## Equus caballus CRK (Adapter molecule crk) [F7BME5]

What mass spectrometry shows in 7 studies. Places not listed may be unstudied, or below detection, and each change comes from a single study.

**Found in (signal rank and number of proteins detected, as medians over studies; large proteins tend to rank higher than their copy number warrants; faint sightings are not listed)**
• myofibroblasts	rank 500 of 3200 (1 study)
• common digital extensor tendon	rank 900 of 3800 (1 study)
• superficial digital flexor tendon	rank 990 of 4600 (1 study)
• deep digital flexor tendon	rank 930 of 3900 (1 study)
• endometrium	rank 770 of 2000 (1 study)
• left atrium	rank 1200 of 3100 (3 studies, 1100 to 2200)
• right atrium	rank 1400 of 3900 (2 studies, 1000 to 1900)
• left ventricle	rank 1500 of 3600 (2 studies, 1100 to 1900)
• right ventricle	rank 2000 of 4600 (1 study)
• articular cartilage	rank 1700 of 3000 (1 study)